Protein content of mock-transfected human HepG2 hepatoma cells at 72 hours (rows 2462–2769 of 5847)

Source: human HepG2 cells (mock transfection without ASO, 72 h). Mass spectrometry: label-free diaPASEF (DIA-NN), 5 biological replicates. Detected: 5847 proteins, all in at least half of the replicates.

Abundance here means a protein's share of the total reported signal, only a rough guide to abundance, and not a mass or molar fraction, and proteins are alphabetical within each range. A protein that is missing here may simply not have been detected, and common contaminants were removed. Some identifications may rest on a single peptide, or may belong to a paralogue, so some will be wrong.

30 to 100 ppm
Gene name	Accession	Protein
AAAS	Q9NRG9	Aladin
AASDHPPT	Q9NRN7	L-aminoadipate-semialdehyde dehydrogenase-phosphopantetheinyl transferase
AATF	Q9NY61	Protein AATF
ABCB1	P08183	ATP-dependent translocase ABCB1
ABCB10	Q9NRK6	ATP-binding cassette sub-family B member 10, mitochondrial
ABCC1	P33527	Multidrug resistance-associated protein 1
ABCF3	Q9NUQ8	ATP-binding cassette sub-family F member 3
ABHD12	Q8N2K0	Lysophosphatidylserine lipase ABHD12
ACTR1B	P42025	Beta-centractin
ADD3	Q9UEY8	Gamma-adducin
AHCYL2	Q96HN2	Adenosylhomocysteinase 3
ALDH1L2	Q3SY69	Mitochondrial 10-formyltetrahydrofolate dehydrogenase
AMDHD2	Q9Y303	N-acetylglucosamine-6-phosphate deacetylase
ANXA2P2	A6NMY6	Putative annexin A2-like protein
ARFGAP1	Q8N6T3	ADP-ribosylation factor GTPase-activating protein 1
ARFIP1	P53367	Arfaptin-1
ARHGEF25	Q86VW2	Rho guanine nucleotide exchange factor 25
ASPSCR1	Q9BZE9	Tether containing UBX domain for GLUT4
ATAD1	Q8NBU5	Outer mitochondrial transmembrane helix translocase
ATG3	Q9NT62	Ubiquitin-like-conjugating enzyme ATG3
ATP13A1	Q9HD20	Endoplasmic reticulum transmembrane helix translocase
ATP6AP2	O75787	Renin receptor
ATPAF1	Q5TC12	ATP synthase mitochondrial F1 complex assembly factor 1
AUH	Q13825	Methylglutaconyl-CoA hydratase, mitochondrial
AUP1	Q9Y679	Lipid droplet-regulating VLDL assembly factor AUP1
B4GAT1	O43505	Beta-1,4-glucuronyltransferase 1
BLVRB	P30043	Flavin reductase (NADPH)
BMS1	Q14692	Ribosome biogenesis protein BMS1 homolog
BRD4	O60885	Bromodomain-containing protein 4
CAMK2D	Q13557	Calcium/calmodulin-dependent protein kinase type II subunit delta
CASP10	Q92851	Caspase-10
CASP8	Q14790	Caspase-8
CBX5	P45973	Chromobox protein homolog 5
CCDC12	Q8WUD4	Coiled-coil domain-containing protein 12
CCNK	O75909	Cyclin-K
CDK9	P50750	Cyclin-dependent kinase 9
CEPT1	Q9Y6K0	Choline/ethanolaminephosphotransferase 1
CERS2	Q96G23	Ceramide synthase 2
CGGBP1	Q9UFW8	CGG triplet repeat-binding protein 1
CHMP4B	Q9H444	Charged multivesicular body protein 4b
CLPP	Q16740	ATP-dependent Clp protease proteolytic subunit, mitochondrial
CLU	P10909	Clusterin
CMAS	Q8NFW8	N-acylneuraminate cytidylyltransferase
CMC2	Q9NRP2	COX assembly mitochondrial protein 2 homolog
CNN2	Q99439	Calponin-2
CNPY3	Q9BT09	Protein canopy homolog 3
COG7	P83436	Conserved oligomeric Golgi complex subunit 7
COL18A1	P39060	Collagen alpha-1(XVIII) chain
COPS7B	Q9H9Q2	COP9 signalosome complex subunit 7b
CREB1	P16220	Cyclic AMP-responsive element-binding protein 1
CTAGE4	Q8IX94	cTAGE family member 4
CTSL	P07711	Procathepsin L
CUL4A	Q13619	Cullin-4A
CUL5	Q93034	Cullin-5
CWC22	Q9HCG8	Pre-mRNA-splicing factor CWC22 homolog
CYB5R1	Q9UHQ9	NADH-cytochrome b5 reductase 1
CYBC1	Q9BQA9	Cytochrome b-245 chaperone 1
CYRIA	Q9H0Q0	CYFIP-related Rac1 interactor A
D2HGDH	Q8N465	D-2-hydroxyglutarate dehydrogenase, mitochondrial
DBN1	Q16643	Drebrin
DCAKD	Q8WVC6	Dephospho-CoA kinase domain-containing protein
DCTD	P32321	Deoxycytidylate deaminase
DCUN1D5	Q9BTE7	DCN1-like protein 5
DDX19B	Q9UMR2	ATP-dependent RNA helicase DDX19B
DDX20	Q9UHI6	Probable ATP-dependent RNA helicase DDX20
DDX3Y	O15523	ATP-dependent RNA helicase DDX3Y
DDX49	Q9Y6V7	Probable ATP-dependent RNA helicase DDX49
DERA	Q9Y315	Deoxyribose-phosphate aldolase
DERL2	Q9GZP9	Derlin-2
DFFA	O00273	DNA fragmentation factor subunit alpha
DHRS11	Q6UWP2	Dehydrogenase/reductase SDR family member 11
DHRS7	Q9Y394	Dehydrogenase/reductase SDR family member 7
DHX38	Q92620	Pre-mRNA-splicing factor ATP-dependent RNA helicase PRP16
DNAJC10	Q8IXB1	DnaJ homolog subfamily C member 10
DNAJC11	Q9NVH1	DnaJ homolog subfamily C member 11
DNTTIP2	Q5QJE6	Deoxynucleotidyltransferase terminal-interacting protein 2
DTD1	Q8TEA8	D-aminoacyl-tRNA deacylase 1
EARS2	Q5JPH6	Nondiscriminating glutamyl-tRNA synthetase EARS2, mitochondrial
EIF2B4	Q9UI10	Translation initiation factor eIF2B subunit delta
ELAVL4	P26378	ELAV-like protein 4
EXOSC5	Q9NQT4	Exosome complex component RRP46
EXOSC8	Q96B26	Exosome complex component RRP43
FAHD2B	Q6P2I3	Oxaloacetate tautomerase FAHD2B, mitochondrial
FAM120A	Q9NZB2	Constitutive coactivator of PPAR-gamma-like protein 1
FAM98A	Q8NCA5	Protein FAM98A
FASTKD2	Q9NYY8	FAST kinase domain-containing protein 2, mitochondrial
FMNL2	Q96PY5	Formin-like protein 2
FMR1	Q06787	Fragile X messenger ribonucleoprotein 1
FNDC3B	Q53EP0	Fibronectin type III domain-containing protein 3B
FOXRED1	Q96CU9	FAD-dependent oxidoreductase domain-containing protein 1
FYN	P06241	Tyrosine-protein kinase Fyn
GALNT1	Q10472	Polypeptide N-acetylgalactosaminyltransferase 1
GALNT4	Q8N4A0	Polypeptide N-acetylgalactosaminyltransferase 4
GGT1	P19440	Glutathione hydrolase 1 proenzyme
GNA13	Q14344	Guanine nucleotide-binding protein subunit alpha-13
GOLIM4	O00461	Golgi integral membrane protein 4
GOLM2	Q6P4E1	Protein GOLM2
GOSR1	O95249	Golgi SNAP receptor complex member 1
GPHN	Q9NQX3	Gephyrin
GPX2	P18283	Glutathione peroxidase 2
GTF2B	Q00403	Transcription initiation factor IIB
HDAC2	Q92769	Histone deacetylase 2
HDGFL2	Q7Z4V5	Hepatoma-derived growth factor-related protein 2
HDHD2	Q9H0R4	Haloacid dehalogenase-like hydrolase domain-containing protein 2
HEBP1	Q9NRV9	Heme-binding protein 1
HMGN1	P05114	Non-histone chromosomal protein HMG-14
HNRNPLL	Q8WVV9	Heterogeneous nuclear ribonucleoprotein L-like
HPCAL1	P37235	Hippocalcin-like protein 1
HS1BP3	Q53T59	HCLS1-binding protein 3
HS2ST1	Q7LGA3	Heparan sulfate 2-O-sulfotransferase 1
HSBP1	O75506	Heat shock factor-binding protein 1
HSP90AA4P	Q58FG1	Putative heat shock protein HSP 90-alpha A4
HTRA2	O43464	Serine protease HTRA2, mitochondrial
IGBP1	P78318	Immunoglobulin-binding protein 1
IK	Q13123	Protein Red
ILK	Q13418	Scaffold protein ILK
ILVBL	A1L0T0	2-hydroxyacyl-CoA lyase 2
IRF2BPL	Q9H1B7	Probable E3 ubiquitin-protein ligase IRF2BPL
KGD4	P82909	Alpha-ketoglutarate dehydrogenase component 4
KIAA2013	Q8IYS2	Uncharacterized protein KIAA2013
KIF2A	O00139	Kinesin-like protein KIF2A
KLC3	Q6P597	Kinesin light chain 3
KPNA1	P52294	Importin subunit alpha-5
LAMTOR2	Q9Y2Q5	Ragulator complex protein LAMTOR2
LAMTOR3	Q9UHA4	Ragulator complex protein LAMTOR3
LANCL2	Q9NS86	LanC-like protein 2
LEMD2	Q8NC56	LEM domain-containing protein 2
LEO1	Q8WVC0	RNA polymerase-associated protein LEO1
LMF2	Q9BU23	Lipase maturation factor 2
LPP	Q93052	Lipoma-preferred partner
LRRC57	Q8N9N7	Leucine-rich repeat-containing protein 57
LUC7L3	O95232	Luc7-like protein 3
LYPLAL1	Q5VWZ2	Lysophospholipase-like protein 1
M6PR	P20645	Cation-dependent mannose-6-phosphate receptor
MAN2B1	O00754	Lysosomal alpha-mannosidase
MAP2K3	P46734	Dual specificity mitogen-activated protein kinase kinase 3
MARCHF5	Q9NX47	E3 ubiquitin-protein ligase MARCHF5
MARS2	Q96GW9	Methionine--tRNA ligase, mitochondrial
MCU	Q8NE86	Calcium uniporter protein, mitochondrial
MEAK7	Q6P9B6	MTOR-associated protein MEAK7
METAP1	P53582	Methionine aminopeptidase 1
MINK1	Q8N4C8	Misshapen-like kinase 1
MINPP1	Q9UNW1	Multiple inositol polyphosphate phosphatase 1
MPI	P34949	Mannose-6-phosphate isomerase
MRM1	Q6IN84	rRNA methyltransferase 1, mitochondrial
MRPL14	Q6P1L8	Large ribosomal subunit protein uL14m
MRPS25	P82663	Small ribosomal subunit protein mS25
MTA3	Q9BTC8	Metastasis-associated protein MTA3
MYCBP	Q99417	c-Myc-binding protein
NDUFAF4	Q9P032	NADH dehydrogenase [ubiquinone] 1 alpha subcomplex assembly factor 4
NELFCD	Q8IXH7	Negative elongation factor C/D
NFKB1	P19838	Nuclear factor NF-kappa-B p105 subunit
NFS1	Q9Y697	Cysteine desulfurase
NHLRC2	Q8NBF2	NHL repeat-containing protein 2
NME2P1	O60361	Putative nucleoside diphosphate kinase
NOC4L	Q9BVI4	Nucleolar complex protein 4 homolog
NOL6	Q9H6R4	Nucleolar protein 6
NOP14	P78316	Nucleolar protein 14
NPC1	O15118	NPC intracellular cholesterol transporter 1
NRF1	Q16656	Nuclear respiratory factor 1
NSA2	O95478	Ribosome biogenesis protein NSA2 homolog
NT5C	Q8TCD5	5'(3')-deoxyribonucleotidase, cytosolic type
NT5C2	P49902	Cytosolic purine 5'-nucleotidase
NT5DC1	Q5TFE4	5'-nucleotidase domain-containing protein 1
NUP153	P49790	Nuclear pore complex protein Nup153
NUP188	Q5SRE5	Nucleoporin NUP188
NUP88	Q99567	Nuclear pore complex protein Nup88
OS9	Q13438	Protein OS-9
OSBP2	Q969R2	Oxysterol-binding protein 2
OSGEP	Q9NPF4	tRNA N6-adenosine threonylcarbamoyltransferase
OSTF1	Q92882	Osteoclast-stimulating factor 1
PAPOLA	P51003	Poly(A) polymerase alpha
PBXIP1	Q96AQ6	Pre-B-cell leukemia transcription factor-interacting protein 1
PCBD2	Q9H0N5	Pterin-4-alpha-carbinolamine dehydratase 2
PCBP4	P57723	Poly(rC)-binding protein 4
PCNP	Q8WW12	PEST proteolytic signal-containing nuclear protein
PDS5A	Q29RF7	Sister chromatid cohesion protein PDS5 homolog A
PEX11B	O96011	Peroxisomal membrane protein 11B
PHKA2	P46019	Phosphorylase b kinase regulatory subunit alpha, liver isoform
PIR	O00625	Pirin
PKP2	Q99959	Plakophilin-2
PLD1	Q13393	Phospholipase D1
PLRG1	O43660	Pleiotropic regulator 1
PLS1	Q14651	Plastin-1
PLXNB2	O15031	Plexin-B2
PM20D2	Q8IYS1	Xaa-Arg dipeptidase
PMVK	Q15126	Phosphomevalonate kinase
PNPLA6	Q8IY17	Patatin-like phospholipase domain-containing protein 6
POGLUT1	Q8NBL1	Protein O-glucosyltransferase 1
POLR2B	P30876	DNA-directed RNA polymerase II subunit RPB2
POLR2H	P52434	DNA-directed RNA polymerases I, II, and III subunit RPABC3
POP4	O95707	Ribonuclease P protein subunit p29
PPP1R14B	Q96C90	Protein phosphatase 1 regulatory subunit 14B
PPP2R2A	P63151	Serine/threonine-protein phosphatase 2A 55 kDa regulatory subunit B alpha isoform
PPP2R2C	Q9Y2T4	Serine/threonine-protein phosphatase 2A 55 kDa regulatory subunit B gamma isoform
PPP6R3	Q5H9R7	Serine/threonine-protein phosphatase 6 regulatory subunit 3
PRKAG1	P54619	5'-AMP-activated protein kinase subunit gamma-1
PRKCD	Q05655	Protein kinase C delta type
PRPF4	O43172	U4/U6 small nuclear ribonucleoprotein Prp4
PRPS1L1	P21108	Ribose-phosphate pyrophosphokinase 3
PSMG2	Q969U7	Proteasome assembly chaperone 2
PTGR1	Q14914	Prostaglandin reductase 1
PUM1	Q14671	Pumilio homolog 1
PURA	Q00577	Transcriptional activator protein Pur-alpha
PVR	P15151	Poliovirus receptor
RAB29	O14966	Ras-related protein Rab-7L1
RAB3GAP2	Q9H2M9	Rab3 GTPase-activating protein non-catalytic subunit
RAB6D	Q53S08	Ras-related protein Rab-6D
RAD21	O60216	Double-strand-break repair protein rad21 homolog
RAP1GDS1	P52306	Rap1 GTPase-GDP dissociation stimulator 1
RAP2A	P10114	Ras-related protein Rap-2a
RBX1	P62877	E3 ubiquitin-protein ligase RBX1
RETSAT	Q6NUM9	All-trans-retinol 13,14-reductase
RGPD3	A6NKT7	RanBP2-like and GRIP domain-containing protein 3
RHEB	Q15382	GTP-binding protein Rheb
RIDA	P52758	2-iminobutanoate/2-iminopropanoate deaminase
RIPK1	Q13546	Receptor-interacting serine/threonine-protein kinase 1
RMDN3	Q96TC7	Regulator of microtubule dynamics protein 3
RNF20	Q5VTR2	E3 ubiquitin-protein ligase BRE1A
RNF213	Q63HN8	E3 ubiquitin-protein ligase RNF213
RPUSD3	Q6P087	Mitochondrial mRNA pseudouridine synthase RPUSD3
RRAGC	Q9HB90	Ras-related GTP-binding protein C
RRP15	Q9Y3B9	RRP15-like protein
RRP7A	Q9Y3A4	Ribosomal RNA-processing protein 7 homolog A
S100A11	P31949	Protein S100-A11
SAFB2	Q14151	Scaffold attachment factor B2
SARS2	Q9NP81	Serine--tRNA ligase, mitochondrial
SCAMP4	Q969E2	Secretory carrier-associated membrane protein 4
SCYL1	Q96KG9	N-terminal kinase-like protein
SDHC	Q99643	Succinate dehydrogenase cytochrome b560 subunit, mitochondrial
SEC16A	O15027	Protein transport protein Sec16A
SERPINB1	P30740	Leukocyte elastase inhibitor
SERPINB8	P50452	Serpin B8
SFT2D3	Q587I9	Vesicle transport protein SFT2C
SGTB	Q96EQ0	Small glutamine-rich tetratricopeptide repeat-containing protein beta
SH3GLB1	Q9Y371	Endophilin-B1
SIPA1	Q96FS4	Signal-induced proliferation-associated protein 1
SLC25A20	O43772	Mitochondrial carnitine/acylcarnitine carrier protein
SLC25A24	Q6NUK1	Mitochondrial adenyl nucleotide antiporter SLC25A24
SLC7A1	P30825	High affinity cationic amino acid transporter 1
SLTM	Q9NWH9	SAFB-like transcription modulator
SMAP2	Q8WU79	Stromal membrane-associated protein 2
SMARCE1	Q969G3	SWI/SNF-related matrix-associated actin-dependent regulator of chromatin subfamily E member 1
SMC4	Q9NTJ3	Structural maintenance of chromosomes protein 4
SMIM20	Q8N5G0	Small integral membrane protein 20
SMN1	Q16637	Survival motor neuron protein
SNF8	Q96H20	Vacuolar-sorting protein SNF8
SNRPC	P09234	U1 small nuclear ribonucleoprotein C
SNTB2	Q13425	Beta-2-syntrophin
SPAG9	O60271	C-Jun-amino-terminal kinase-interacting protein 4
SPRYD4	Q8WW59	SPRY domain-containing protein 4
SRPK1	Q96SB4	SRSF protein kinase 1
SRSF12	Q8WXF0	Serine/arginine-rich splicing factor 12
SRXN1	Q9BYN0	Sulfiredoxin-1
STAG2	Q8N3U4	Cohesin subunit SA-2
STAMBP	O95630	STAM-binding protein
STAT3	P40763	Signal transducer and activator of transcription 3
STIM1	Q13586	Stromal interaction molecule 1
STK39	Q9UEW8	STE20/SPS1-related proline-alanine-rich protein kinase
STX4	Q12846	Syntaxin-4
STXBP3	O00186	Syntaxin-binding protein 3
SULT2A1	Q06520	Sulfotransferase 2A1
SUPT5H	O00267	Transcription elongation factor SPT5
SYPL1	Q16563	Synaptophysin-like protein 1
TARS2	Q9BW92	Threonine--tRNA ligase, mitochondrial
TBC1D13	Q9NVG8	TBC1 domain family member 13
TBC1D24	Q9ULP9	TBC1 domain family member 24
TBCD	Q9BTW9	Tubulin-specific chaperone D
THOC3	Q96J01	THO complex subunit 3
THOC6	Q86W42	THO complex subunit 6
TIMM23	O14925	Mitochondrial import inner membrane translocase subunit Tim23
TIMM8B	Q9Y5J9	Mitochondrial import inner membrane translocase subunit Tim8 B
TIMM9	Q9Y5J7	Mitochondrial import inner membrane translocase subunit Tim9
TLE3	Q04726	Transducin-like enhancer protein 3
TM7SF2	O76062	Delta(14)-sterol reductase TM7SF2
TMEM109	Q9BVC6	Voltage-gated monoatomic cation channel TMEM109
TMX4	Q9H1E5	Thioredoxin-related transmembrane protein 4
TNFRSF10B	O14763	Tumor necrosis factor receptor superfamily member 10B
TP53RK	Q96S44	EKC/KEOPS complex subunit TP53RK
TPMT	P51580	Thiopurine S-methyltransferase
TRMT5	Q32P41	tRNA (guanine(37)-N(1))-methyltransferase
TSG101	Q99816	Tumor susceptibility gene 101 protein
TSPAN6	O43657	Tetraspanin-6
TTC1	Q99614	Tetratricopeptide repeat protein 1
UAP1L1	Q3KQV9	UDP-N-acetylhexosamine pyrophosphorylase-like protein 1
UBAP2L	Q14157	Ubiquitin-associated protein 2-like
UBE2G2	P60604	Ubiquitin-conjugating enzyme E2 G2
UBE2O	Q9C0C9	(E3-independent) E2 ubiquitin-conjugating enzyme
UBLCP1	Q8WVY7	Ubiquitin-like domain-containing CTD phosphatase 1
UFC1	Q9Y3C8	Ubiquitin-fold modifier-conjugating enzyme 1
UQCRQ	O14949	Cytochrome b-c1 complex subunit 8
URB1	O60287	Nucleolar pre-ribosomal-associated protein 1
USP15	Q9Y4E8	Ubiquitin carboxyl-terminal hydrolase 15
USP9X	Q93008	Ubiquitin carboxyl-terminal hydrolase 9X
UTP4	Q969X6	U3 small nucleolar RNA-associated protein 4 homolog
VAMP8	Q9BV40	Vesicle-associated membrane protein 8
VMP1	Q96GC9	Vacuole membrane protein 1
WDFY1	Q8IWB7	WD repeat and FYVE domain-containing protein 1
WDR74	Q6RFH5	WD repeat-containing protein 74
WDR75	Q8IWA0	WD repeat-containing protein 75
YBX3	P16989	Y-box-binding protein 3
YTHDF3	Q7Z739	YTH domain-containing family protein 3
YY1	P25490	Transcriptional repressor protein YY1
ZBTB8OS	Q8IWT0	Protein archease
ZC3H11A	O75152	Zinc finger CCCH domain-containing protein 11A
ZFPL1	O95159	Zinc finger protein-like 1
ZPR1	O75312	Zinc finger protein ZPR1
ZYX	Q15942	Zyxin